# Macaca mulatta Laminin subunit gamma-3 (LAMC3) [F7B9R3]

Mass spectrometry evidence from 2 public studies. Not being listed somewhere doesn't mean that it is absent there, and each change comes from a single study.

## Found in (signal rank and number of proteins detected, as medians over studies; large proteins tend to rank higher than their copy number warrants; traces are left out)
* pituitary gland  #1000 of 7200 (1 study)
* adrenal gland  #3000 of 7100 (1 study)
* ovary  #2400 of 4400 (1 study)
* lung  #3600 of 6200 (1 study)
* supramarginal gyrus  #3700 of 6200 (1 study)
* frontal pole  #4000 of 6000 (1 study)
* superior temporal gyrus  #4100 of 6000 (1 study)
* hypothalamus  #4200 of 6100 (1 study)

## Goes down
* gestation day 110 vs day 85 [albumin-depleted amniotic fluid from pregnant rhesus macaques]: 3.7x (n=7)
* gestation day 135 vs day 85 [albumin-depleted amniotic fluid from pregnant rhesus macaques]: 4x (n=7)